col-167 (COLlagen), Caenorhabditis elegans [Q22379]

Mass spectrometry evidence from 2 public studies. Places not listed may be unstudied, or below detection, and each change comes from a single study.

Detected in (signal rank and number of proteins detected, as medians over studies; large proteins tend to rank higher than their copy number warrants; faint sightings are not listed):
- larva [rank 750 of 3300 (1 study)]

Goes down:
- UV-B (60 mJ/cm2, 6 h) vs mock treatment [whole L1 larvae of Caenorhabditis elegans (wild type N2)]: 19x (n=5)
- UV-B (60 mJ/cm2, 6 h) vs mock treatment [whole L1 larvae of Caenorhabditis elegans lin-52(n771) mutants]: 12x (n=5)